**Pseudomonas putida acnA (Aconitate hydratase)**

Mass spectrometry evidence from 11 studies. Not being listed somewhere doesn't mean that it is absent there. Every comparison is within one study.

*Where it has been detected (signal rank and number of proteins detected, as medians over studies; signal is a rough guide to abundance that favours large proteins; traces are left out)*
- cultured cells | no. 300 of 1900 (10 studies, middle half 270 to 510)

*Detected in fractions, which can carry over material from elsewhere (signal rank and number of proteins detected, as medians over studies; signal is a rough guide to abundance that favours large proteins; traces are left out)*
- cultured cells, membranes | no. 310 of 2400 (1 study)

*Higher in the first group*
- 2-aminoethylphosphonate as sole phosphorus source vs low phosphate [membrane-enriched fraction of cultured Pseudomonas putida BIRD-1 ΔaepXVW mutant cells]: 2.7x (n=3)
- fleQ deletion vs parent strain [engineered Pseudomonas putida KT2440 strain 2162 cells]: 1.6x (n=4)
- isoprenol vs no isoprenol [Pseudomonas putida KT2440 strain HGL0640 cultured in M9 glucose medium]: 2x (n=3)
- acetate vs glucose as carbon source [Pseudomonas putida KT2440 wild-type strain cultures]: 3.2x (n=3)
- glucose with acetate vs glucose alone [Pseudomonas putida KT2440 wild-type strain cultures]: 1.7x (n=3)
- 24 h vs 8 h in deepwell plates [Pseudomonas putida KT2440 engineered strain 2595]: 1.9x (n=3)
- 48 h vs 8 h in deepwell plates [Pseudomonas putida KT2440 engineered strain 2595]: 1.8x (n=3)
- 48 h vs 8 h in tubes [Pseudomonas putida KT2440 engineered strain 2595]: 1.7x (n=3)
- CRISPRi of PP_0813, PP_0815, PP_1317 vs control strain [Pseudomonas putida KT2440 isoprenol-producing CRISPRi strains]: 1.8x (n=3)

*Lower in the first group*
- L-malate added to D-alanine vs D-alanine alone [engineered Pseudomonas putida KT2440 strain grown in M9 minimal medium]: 2.4x (n=3)
- isoprenol vs no isoprenol [Pseudomonas putida KT2440 strain HGL0496 cultured in M9 glucose medium]: 2.4x (n=3)
- isoprenol vs no isoprenol [Pseudomonas putida KT2440 strain HGL0500 cultured in M9 glucose medium]: 3.6x (n=3)
- CRISPRi of PP_0813, PP_0814 vs control strain [Pseudomonas putida KT2440 isoprenol-producing CRISPRi strains]: 1.7x (n=3)
- acetate-evolved clone vs parental strain, both grown in 100 mM acetate [genome-reduced Pseudomonas putida KT2440 SEM1.4 cells grown on acetate minimal medium]: 7.8x (n=4)
- gacA E197K and fabB L77P double mutant vs parental strain, both grown in 100 mM acetate [genome-reduced Pseudomonas putida KT2440 SEM1.4 cells grown on acetate minimal medium]: 5.8x (n=4)